Carboxylic acids and amino acids in Eggerthella lenta DSM 2243 culture supernatant in defined medium without added acetate, 28.5 h

Eggerthella lenta is a common human gut Actinobacterium that does not ferment sugars. Here strain DSM 2243 was grown anaerobically at 37 °C in the defined medium EDM1 with no acetate added, and the culture supernatant was sampled 28.5 h after inoculation. Metabolites carrying a free carboxyl group were derivatized with 3-nitrophenylhydrazine and measured by targeted LC-MS.

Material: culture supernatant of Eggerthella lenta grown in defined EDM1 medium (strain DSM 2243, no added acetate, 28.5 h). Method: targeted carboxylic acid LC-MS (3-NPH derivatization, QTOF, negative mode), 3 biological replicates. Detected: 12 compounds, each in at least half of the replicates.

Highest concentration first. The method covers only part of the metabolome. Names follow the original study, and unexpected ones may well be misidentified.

Arginine; Acetic acid; Glycine; Citrulline; Ornithine; Tryptophan; Isovaleric acid; Lactic acid; Glutamine: detected in 2 of 3; Indolelactic acid: detected in 2 of 3; Succinic acid; Isobutyric acid: detected in 2 of 3.

Arginine, a medium component that E. lenta breaks down to make ATP, dominates the panel, and its catabolic products citrulline and ornithine are already present. Acetic acid is detected even though none was added, possibly from background acetate in the medium. Only a targeted set of carboxylic acids and amino acids was measured, so the ranking covers that panel alone.